== Lipids in cecal contents of 129S6/SvEvTac mice on chow ==

Cecal contents were taken from chow-fed 129S6/SvEvTac mice and homogenised. Lipids were extracted with isopropanol and profiled by reversed-phase LC-MS in positive mode. The lumen of the cecum holds lipids from the diet, bile, host epithelium and the microbiota.

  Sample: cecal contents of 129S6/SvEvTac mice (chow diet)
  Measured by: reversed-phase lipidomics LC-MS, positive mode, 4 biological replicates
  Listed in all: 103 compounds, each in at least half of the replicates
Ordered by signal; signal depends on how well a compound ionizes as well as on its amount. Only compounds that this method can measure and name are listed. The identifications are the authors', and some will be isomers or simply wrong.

  TG 51:2
  PC 34:2
  PC 16:0_20:4
  PC 34:1
  PC 36:3
  PC 36:2
  PC 36:4
  SM 18:1;O2/16:0
  TG 51:1
  TG 51:0
  LPC 16:0
  PC 32:0
  TG 53:2
  PE 34:2
  LPC 18:0
  PC 36:1
  PC 40:10
  TG 51:3
  PS 36:2
  LPC 18:1
  PC 34:0
  Cer 18:1;O2/16:0
  PC 38:6
  CE 18:2
  LPC 18:2
  PE 36:2
  PE P-34:1 or PE O-34:2
  PS 36:0: detected in 2 of 4
  LPC 20:3
  SM 18:1;O2/24:1
  SM 18:1;O2/24:0
  PE 38:4
  SM 18:1;O2/22:0
  PC 38:4
  PC P-34:1 or PC O-34:2
  PC 34:3
  LPE 18:0
  TG 55:2
  CE 20:3
  PS 36:1
  CE 18:1
  PS 18:0_22:6
  TG 47:0
  TG 49:0
  SM 18:1;O2/18:0
  PC 40:9
  PE 36:1
  TG 53:3
  PE 36:3
  Cer 18:1;O2/24:0
  Cer 18:1;O2/24:1
  PC 40:6
  Cer 18:1;O2/22:0
  PC 32:1
  TG 49:1
  PC P-34:1
  TG 49:2
  PE 38:2
  CE 22:6
  LPE 16:0
  Sphingosine
  PC 38:3
  TG 45:0
  PE 32:1
  PE P-40:6 or PE O-40:7
  PS 34:0
  PE P-36:1 or PE O-36:2
  PE P-34:2 or PE O-34:3
  PC 38:2
  PC 30:0
  PC P-34:2 or PC O-34:3
  PE 32:0
  PE P-36:2 or PE O-36:3
  PC P-16:0/20:4 or PC O-16:1/20:4
  PC 36:0
  LPC 20:5
  PE 34:0
  TG 47:1
  LPE 18:2
  PE 40:6
  CE 18:3: detected in 3 of 4
  CE 20:5
  SM 18:1;O2/14:0
  CE 18:0
  PE P-38:6 or PE O-38:7
  PS 34:1
  TG 55:3
  PE 36:0
  PC P-36:1 or PC O-36:2
  PC 32:2
  CE 20:4
  PC P-36:0 or PC O-36:1
  CE 22:5
  CE 16:0: detected in 3 of 4
  PC P-38:5 or PC O-38:6
  LPE 18:1
  TG 45:1
  PE P-36:3 or PE O-36:4: detected in 3 of 4
  LPC 16:1
  PE 38:6: detected in 2 of 4
  PC P-36:3 or PC O-36:4: detected in 3 of 4
  PC P-38:6 or PC O-38:7: detected in 2 of 4
  PE 38:5: detected in 3 of 4

Phosphatidylcholines such as PC 34:2, 16:0_20:4 and 36:3 are among the strongest signals, alongside odd-chain triacylglycerols such as TG 51:2. Sphingomyelins and lysophosphatidylcholines also rank fairly high. Comparing ranks across lipid classes is approximate, because ionisation differs between classes.